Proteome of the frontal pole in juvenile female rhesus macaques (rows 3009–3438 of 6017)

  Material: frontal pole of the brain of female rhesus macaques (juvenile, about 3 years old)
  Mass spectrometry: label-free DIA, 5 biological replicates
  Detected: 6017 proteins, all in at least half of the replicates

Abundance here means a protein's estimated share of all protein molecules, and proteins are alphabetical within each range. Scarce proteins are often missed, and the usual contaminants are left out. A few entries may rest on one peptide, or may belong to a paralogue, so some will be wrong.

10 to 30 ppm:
A0A1D5Q0P9; A0A1D5Q1E8; A0A1D5Q1H1; A0A1D5Q1T3; A0A1D5Q2I8; A0A1D5Q422; A0A1D5Q442; A0A1D5Q4D0; A0A1D5Q4G3; A0A1D5Q585; A0A1D5Q6L7; A0A1D5Q7E8; A0A1D5Q8S7; A0A1D5Q911; A0A1D5Q950; A0A1D5Q9A1; A0A1D5Q9Z0; A0A1D5QBR8; A0A1D5QEX4; A0A1D5QFZ0; A0A1D5QHI0; A0A1D5QHT9; A0A1D5QIU6; A0A1D5QKA9; A0A1D5QKE3; A0A1D5QL63; A0A1D5QMX0.
A0A1D5QQJ2; A0A1D5QRD4; A0A1D5QS78; A0A1D5QSF9; A0A1D5QTZ3; A0A1D5QW71; A0A1D5QWG4; A0A1D5QWM5; A0A1D5QY10; A0A1D5R143; A0A1D5R167; A0A1D5R1E8; A0A1D5R3S4; A0A1D5R436; A0A1D5R6B2; A0A1D5R907; A0A1D5R909; A0A1D5R9T9; A0A1D5RAS0; A0A1D5RCM4; A0A1D5REJ0; A0A1D5RGD0; A0A1D5RHY7; ABCG2 (Broad substrate specificity ATP-binding cassette transporter ABCG2); ABRACL (Costars family protein ABRACL); ACOT4 (palmitoyl-CoA hydrolase); ACP2 (Lysosomal acid phosphatase).
ADCYAP1R1 (ADCYAP receptor type I); ADGRB3 (Adhesion G protein-coupled receptor B3); AIFM3 (Apoptosis inducing factor mitochondria associated 3); AKAP1 (A-kinase anchor protein 1, mitochondrial); AKAP10 (A-kinase anchor protein 10, mitochondrial); ALDH3B1 (Aldehyde dehydrogenase); ALS2 (Alsin Rho guanine nucleotide exchange factor ALS2); ALYREF (Aly/REF export factor); ANK2 (Ankyrin 2); ANKRD34A (Ankyrin repeat domain 34A); AP1S2 (AP complex subunit sigma); APOD (Apolipoprotein D); APOOL (MICOS complex subunit); ARSB (Arylsulfatase B); ASAP2 (ArfGAP with SH3 domain, ankyrin repeat and PH domain 2); ASIC2 (Acid sensing ion channel subunit 2); ASNS (Asparagine synthetase [glutamine-hydrolyzing]); ASPSCR1 (Tether containing UBX domain for GLUT4); ATG4B (Cysteine protease); BABAM2 (BRISC and BRCA1-A complex member 2); BCAM (Basal cell adhesion molecule); BCAT2 (Branched-chain-amino-acid aminotransferase); BCS1L (Mitochondrial chaperone BCS1); BEGAIN (Brain-enriched guanylate kinase-associated protein); BLOC1S2 (Biosis of lysosomal organelles complex 1 subunit 2); BMPR2 (Bone morphogenetic protein receptor type-2); BRINP1 (BMP/retinoic acid-inducible neural-specific protein 1).
C12orf23 (Transmembrane protein 263); C12orf5 (Fructose-2,6-bisphosphatase TIGAR); C1H1orf198 (Chromosome 1 C1orf198 homolog); CACNA1A (Voltage-dependent P/Q-type calcium channel subunit alpha); CACNA1B (Voltage-dependent N-type calcium channel subunit alpha); CAMK2N1 (Calcium/calmodulin-dependent protein kinase II inhibitor 1); CAPN5 (Calpain-5); CARHSP1 (Calcium-regulated heat-stable protein 1); CARM1 (Histone-arginine methyltransferase CARM1); CASP3 (Caspase-3); CCDC127 (Coiled-coil domain-containing protein 127); CCDC22 (Coiled-coil domain-containing protein 22); CEP170B (Centrosomal protein 170B); CEP97 (Centrosomal protein of 97 kDa); CHCHD7 (Coiled-coil-helix-coiled-coil-helix domain-containing protein 7); CHD4 (Chromodomain-helicase-DNA-binding protein 4); CHID1 (Chitinase domain-containing protein 1); CLDN11 (Claudin); CLIC1 (Chloride intracellular channel protein); CLIP3 (CAP-Gly domain-containing linker protein 3); CLVS2 (Clavesin-2); CMPK2 (UMP-CMP kinase 2, mitochondrial); CNTN3 (Contactin 3); CNTNAP1 (Contactin associated protein 1); COMMD8 (COMM domain containing 8); COPB1 (Coatomer subunit beta); COQ5 (2-methoxy-6-polyprenyl-1,4-benzoquinol methylase, mitochondrial).
COQ8A (Atypical kinase COQ8A, mitochondrial); CORO2A (Coronin); COX17 (Cytochrome c oxidase copper chaperone); COX19 (Cytochrome c oxidase assembly protein COX19); CPNE7 (Copine-7); CPNE8 (Copine 8); CPT1A (Carnitine O-palmitoyltransferase 1, liver isoform); CREBBP (histone acetyltransferase); CUL7 (Large ribosomal subunit protein uL2m); CYP4X1 (Cytochrome P450 4X1); CYTH3 (Cytohesin 3); DAGLB (Diacylglycerol lipase-beta); DCAKD (Dephospho-CoA kinase domain-containing protein); DCUN1D1 (DCN1-like protein); DDR1 (Epithelial discoidin domain-containing receptor 1); DGKI (Diacylglycerol kinase); DHDH (Trans-1,2-dihydrobenzene-1,2-diol dehydrogenase); DIP2C (Disco-interacting protein 2 homolog C); DKC1 (H/ACA ribonucleoprotein complex subunit DKC1); DPM1 (Dolichol-phosphate mannosyltransferase subunit 1); DPP9 (dipeptidyl-peptidase IV); DPY30 (Protein dpy-30 homolog); DST (Dystonin); DUT (Deoxyuridine 5'-triphosphate nucleotidohydrolase); EEF1AKMT1 (EEF1A lysine methyltransferase 1); EGK_00378 (Serine/arginine-rich splicing factor 10); EGK_00637 (Phosphopantothenate--cysteine ligase).
EGK_00988 (Tissue factor); EGK_01033 (Syntaxin-binding protein 3); EGK_02313 (Double-stranded RNA-binding protein Staufen homolog 1); EGK_02625 (Mitochondrial antiviral-signaling protein); EGK_02890 (Aspartate beta-hydroxylase domain-containing protein 2); EGK_03478 (FGFR1 oncogene partner 2); EGK_03707 (UPF0160 protein MYG1, mitochondrial); EGK_03970 (Acyl-CoA synthetase short-chain family member 3, mitochondrial); EGK_04008 (CCHC-type domain-containing protein); EGK_04781 (Tensin-1); EGK_05904 (Large ribosomal subunit protein bL21m); EGK_06846 (Glutamate receptor); EGK_07132 (39S ribosomal protein L41, mitochondrial); EGK_08123 (Neuroligin-2); EGK_09984 (ATP-dependent Clp protease proteolytic subunit); EGK_10681 (Multiple epidermal growth factor-like domains protein 8); EGK_11165 (SCAN box domain-containing protein); EGK_11226 (Oxygen-dependent coproporphyrinogen-III oxidase, mitochondrial); EGK_11633 (Zinc finger piccolo-type domain-containing protein); EGK_12556 (GP-PDE domain-containing protein); EGK_12739 (Large ribosomal subunit protein eL33); EGK_13616 (General transcription factor II-I); EGK_13649 (Argininosuccinate lyase); EGK_16049 (HCV F-transactivated protein 1); EGK_16773 (RAVE complex protein Rav1 C-terminal domain-containing protein); EGK_17531 (Disintegrin and metalloproteinase domain-containing protein 10); EGK_17719 (DnaJ-like protein subfamily A member 4).
EGK_18241 (Reticulon); EGK_18828 (Purine-rich element-binding protein gamma); EGK_19207 (NudC domain-containing protein 1); EGK_19347 (Transformation-related gene 16 protein); EGK_19417 (Aldo-keto reductase family 1 member C3); EGK_20722 (Ku domain-containing protein); EGK_20888 (Cullin-4B); EGK_20959 (Mammalian retrotransposon derived protein 8B); EHD4 (EH domain containing 4); EIF2AK2 (Interferon-induced, double-stranded RNA-activated protein kinase); EIF3F (Eukaryotic translation initiation factor 3 subunit F); EIF4G3 (Eukaryotic translation initiation factor 4 gamma 3); ELAVL3 (ELAV-like protein); ENPP6 (Glycerophosphocholine cholinephosphodiesterase ENPP6); EVL (Ena/VASP-like protein); EWSR1 (RNA-binding protein EWS); EXOC1 (Exocyst complex component 1); EXOC6 (Exocyst complex component); F6PV37; F6Q1W7; F6QPG9; F6REZ4; F6RI41; F6RUW5; F6TFB0; F6TS77; F6U188.
F6U3G9; F6UMF0; F6VEP0; F6VTE1; F6VVF5; F6VZ47; F6W1N3; F6W2W2; F6W8L6; F6WIE8; F6WLV7; F6WRA7; F6Y3G0; F6Y8E2; F7A420; F7B7V1; F7BG53; F7C1U6; F7CBS4; F7CZE2; F7E1I7; F7FKK1; F7FKY6; F7G8J6; F7HS50; FAH (Fumarylacetoacetase); FAM114A2 (Protein FAM114A2).
FAM171A1 (Protein FAM171A1); FAM81A (Family with sequence similarity 81 member A); FAM98A (Family with sequence similarity 98 member A); FN3KRP (protein-ribulosamine 3-kinase); FOLH1B (glutamate carboxypeptidase II); FSD1L (RING-type E3 ubiquitin transferase); GABRA2 (Gamma-aminobutyric acid receptor subunit alpha-2); GABRA3 (Gamma-aminobutyric acid type A receptor subunit alpha3); GAK (Cyclin-G-associated kinase); GALM (Aldose 1-epimerase); GAPVD1 (GTPase-activating protein and VPS9 domain-containing protein 1); GART (Trifunctional purine biosynthetic protein adenosine-3); GCDH (Glutaryl-CoA dehydrogenase, mitochondrial); GFOD1 (Gfo/Idh/MocA-like oxidoreductase domain containing 1); GGH (folate gamma-glutamyl hydrolase); GHITM (Growth hormone-inducible transmembrane protein); GLG1 (Golgi apparatus protein 1); GNAL (Guanine nucleotide-binding protein G(olf) subunit alpha); GNG8 (Guanine nucleotide-binding protein subunit gamma); GOLGA7 (Golgin subfamily A member 7); GOLM1 (Golgi membrane protein 1); GPR37 (G protein-coupled receptor 37); GPT (Alanine aminotransferase 1); GSKIP (GSK3B interacting protein); H1FX (Histone H1x); H9FRH3; HDAC11 (Histone deacetylase 11).
HDAC4 (Histone deacetylase); HECTD4 (HECT domain E3 ubiquitin protein ligase 4); HEXB (Beta-hexosaminidase); HIP1 (Huntingtin-interacting protein 1); HKDC1 (hexokinase); HSD17B11 (Estradiol 17-beta-dehydrogenase 11); ICA1 (Islet cell autoantigen 1); IDE (Insulin-degrading enzyme); IGSF1 (Immunoglobulin superfamily member 1); ILVBL (2-hydroxyacyl-CoA lyase 2); IMPDH2 (Inosine-5'-monophosphate dehydrogenase); INF2 (Inverted formin-2); INPP5F (Inositol polyphosphate-5-phosphatase F); ITM2C (Integral membrane protein 2); ITPK1 (Inositol-tetrakisphosphate 1-kinase); KCNA2 (Potassium voltage-gated channel subfamily A member 2); KTN1 (Kinectin isoform a); LAMTOR5 (Ragulator complex protein LAMTOR5); LDHD (Probable D-lactate dehydrogenase, mitochondrial); LETMD1 (LETM1 domain-containing protein 1 isoform 1); LMAN1 (Lectin, mannose binding 1); LNPEP (Leucyl-cystinyl aminopeptidase); LOC702827 (Gamma-aminobutyric acid receptor-associated protein); LOC706710 (Large ribosomal subunit protein mL62); LOC716161 (Protein SCO2 homolog, mitochondrial); LRSAM1 (E3 ubiquitin-protein ligase LRSAM1); LUC7L (LUC7 like).
MAIP1 (Matrix AAA peptidase interacting protein 1); MAP7 (Microtubule associated protein 7); MARK4 (non-specific serine/threonine protein kinase); MARS2 (Methionine--tRNA ligase, mitochondrial); MAST1 (non-specific serine/threonine protein kinase); MCU (Calcium uniporter protein); METAP1 (Methionine aminopeptidase); MFSD6 (Major facilitator superfamily domain-containing protein 6); MGRN1 (E3 ubiquitin-protein ligase); MIA3 (Transport and Golgi organization protein 1 homolog); MMS19 (MMS19 nucleotide excision repair protein); MNS1 (Meiosis-specific nuclear structural protein 1); MRE11 (Double-strand break repair protein); MRPL1 (Large ribosomal subunit protein uL1m); MRPL17 (Large ribosomal subunit protein bL17m); MRPL19 (Large ribosomal subunit protein bL19m); MRPL20 (Large ribosomal subunit protein bL20m); MRPL44 (Large ribosomal subunit protein mL44); MRPL53 (Large ribosomal subunit protein mL53); MRPS11 (Small ribosomal subunit protein uS11m); MRPS24 (Upregulator of cell proliferation); MRPS26 (Small ribosomal subunit protein mS26); MRPS28 (Mitochondrial ribosomal protein S28); MTMR1 (phosphatidylinositol-3,5-bisphosphate 3-phosphatase); MTMR6 (Myotubularin related protein 6); MTMR9 (Myotubularin-related protein 9); MTUS2 (Microtubule associated scaffold protein 2).
MYO6 (Unconventional myosin-VI); NBAS (NBAS subunit of NRZ tethering complex); NCK1 (Cytoplasmic protein); ND4 (NADH-ubiquinone oxidoreductase chain 4); NDUFAF2 (Mimitin, mitochondrial); NELL2 (Protein kinase C-binding protein NELL2); NHLRC2 (NHL repeat-containing protein 2); NISCH (Nischarin); NOP58 (Nucleolar protein 58); NPTX2 (Neuronal pentraxin 2); NSMF (NMDA receptor synaptonuclear signaling and neuronal migration factor); NTNG2 (Netrin G2); NUDT2 (Bis(5'-nucleosyl)-tetraphosphatase [asymmetrical]); NUDT4 (diphosphoinositol-polyphosphate diphosphatase); OCRL (Inositol polyphosphate 5-phosphatase OCRL); OLFM2 (Olfactomedin 2); OSBPL8 (Oxysterol-binding protein); OSTF1 (Osteoclast-stimulating factor 1); PAAF1 (Proteasomal ATPase-associated factor 1); PACSIN2 (ADP ribosylation factor GTPase activating protein 3); PAM (Peptidylglycine alpha-amidating monooxygenase); PAPSS1 (Bifunctional 3'-phosphoadenosine 5'-phosphosulfate synthase 1); PARS2 (Probable proline--tRNA ligase, mitochondrial); PBLD (Phenazine biosynthesis-like domain-containing protein); PCDH19 (Protocadherin-19); PCDH7 (Protocadherin 7); PDE4B (Phosphodiesterase).
PDLIM5 (PDZ and LIM domain 5); PITPNC1 (Cytoplasmic phosphatidylinositol transfer protein 1); PLA2G6 (85/88 kDa calcium-independent phospholipase A2); PLCB4 (1-phosphatidylinositol 4,5-bisphosphate phosphodiesterase); PLCD3 (Phosphoinositide phospholipase C); PLCH2 (Phosphoinositide phospholipase C); PLEKHA1 (Pleckstrin homology domain containing A1); PLG (Plasminogen); PLXNA2 (Plexin-A2); PODXL (Podocalyxin); POR (NADPH--cytochrome P450 reductase); PPOX (Protoporphyrinogen oxidase); PPP1R14A (Protein phosphatase 1 regulatory subunit 14); PPP2R5A (Serine/threonine-protein phosphatase 2A 56 kDa regulatory subunit); PPP2R5B (Serine/threonine-protein phosphatase 2A 56 kDa regulatory subunit); PREPL (Prolyl endopeptidase); PRKAA1 (5'-AMP-activated protein kinase catalytic subunit alpha-1); PSMD12 (26S proteasome non-ATPase regulatory subunit 12); PSMF1 (Proteasome inhibitor PI31 subunit); PTEN (Phosphatidylinositol 3,4,5-trisphosphate 3-phosphatase and dual-specificity protein phosphatase PTEN); PTP4A1 (protein-tyrosine-phosphatase); PTPMT1 (Phosphatidylglycerophosphatase and protein-tyrosine phosphatase 1); PTPRN (Protein tyrosine phosphatase receptor type N); PUM2 (Pumilio RNA binding family member 2); Q6H2Y0 (Beta-actin); QPRT (Nicotinate-nucleotide pyrophosphorylase [carboxylating]); RAB27B (small monomeric GTPase).
RAB2B (small monomeric GTPase); RAB31 (RAB31, member RAS onco family); RAE1 (Rae1 protein homolog); RANBP6 (Ran-binding protein 6); RBP1 (Retinol binding protein 1); RDH11 (NADP-retinol dehydrogenase); REPS1 (RalBP1-associated Eps domain-containing protein 1 isoform a); REPS2 (RALBP1 associated Eps domain containing 2); RGS17 (Regulator of G protein signaling 17); RHOT2 (Mitochondrial Rho GTPase); RIC8A (Synembryn); RNPEP (Aminopeptidase B); RPS6KA2 (Ribosomal protein S6 kinase); RTF1 (RNA polymerase-associated protein RTF1 homolog); RTN4IP1 (NAD(P)H oxidoreductase RTN4IP1, mitochondrial); RUSF1 (RUS family member 1); SAE1 (SUMO-activating enzyme subunit 1); SAT2 (Spermidine/spermine N1-acetyltransferase family member 2); SBDS (Ribosome maturation protein SBDS); SEC24B (SEC24 homolog B, COPII coat complex component); SELENOH (Selenoprotein H); SEMA4D (Semaphorin-4D); SFXN4 (Sideroflexin-4); SGSM2 (Small G protein signaling modulator 2); SHOC2 (Leucine-rich repeat protein SHOC-2); SLC16A1 (Monocarboxylate transporter 1); SLC20A2 (Phosphate transporter).
SLC25A32 (Solute carrier family 25 member 32); SLC38A3 (Sodium-coupled neutral amino acid transporter 3); SLC5A3 (Sodium/myo-inositol cotransporter); SLC7A14 (Putative cationic amino acid transporter); SLC9A3R2 (Na(+)/H(+) exchange regulatory cofactor NHE-RF2 isoform a); SNTB2 (Beta-2-syntrophin); SORL1 (Sortilin-related receptor); SPRYD7 (SPRY domain-containing protein 7); SPTB (Spectrin beta chain); SRGAP3 (SLIT-ROBO Rho GTPase activating protein 3); STAMBP (STAM-binding protein); STK11IP (Serine/threonine-protein kinase 11-interacting protein); STT3B (Dolichyl-diphosphooligosaccharide--protein glycosyltransferase subunit STT3B); STX4 (Syntaxin-4); STX6 (Syntaxin 6); SYNM (Synemin); SYNRG (Synergin gamma); SYT11 (Synaptotagmin 11); TACC1 (Transforming acidic coiled-coil containing protein 1); TANC2 (Tetratricopeptide repeat, ankyrin repeat and coiled-coil containing 2); TBCE (Tubulin-specific chaperone E); THEM6 (Protein THEM6); THNSL1 (Threonine synthase-like 1); TINAGL1 (Tubulointerstitial nephritis antigen-like isoform 1); TM9SF3 (Transmembrane 9 superfamily member); TMED4 (Transmembrane emp24 domain-containing protein 4); TMEM132B (Transmembrane protein 132B).
TMEM9 (Transmembrane protein 9); TMEM9B (TMEM9 domain family member B); TMSB10 (Thymosin beta); TMT1A (Thiol methyltransferase 1A); TNFAIP8L1 (Tumor necrosis factor alpha-induced protein 8-like protein 1); TNRC18 (Trinucleotide repeat containing 18); TOMM40L (Mitochondrial import receptor subunit TOM40B); TP53I11 (Tumor protein p53-inducible protein 11); TPM2 (Tropomyosin 2); TRAPPC4 (Trafficking protein particle complex subunit); TTC9B (Tetratricopeptide repeat domain 9B); TTYH2 (Protein tweety homolog); UBA6 (Ubiquitin-like modifier-activating enzyme 6); UBLCP1 (Ubiquitin-like domain-containing CTD phosphatase 1); UFL1 (E3 UFM1-protein ligase 1); VCPIP1 (Deubiquitinating protein VCPIP1); VPS28 (Vacuolar protein sorting-associated protein 28 homolog); VTI1A (Vesicle transport through interaction with t-SNAREs homolog 1A); WDFY1 (WD repeat and FYVE domain-containing protein 1); WDFY3 (WD repeat and FYVE domain-containing protein 3); WNK1 (non-specific serine/threonine protein kinase); WRNIP1 (ATPase WRNIP1); ZDHHC5 (Palmitoyltransferase); ZFYVE21 (Zinc finger FYVE-type containing 21); ZPR1 (Zinc finger protein ZPR1).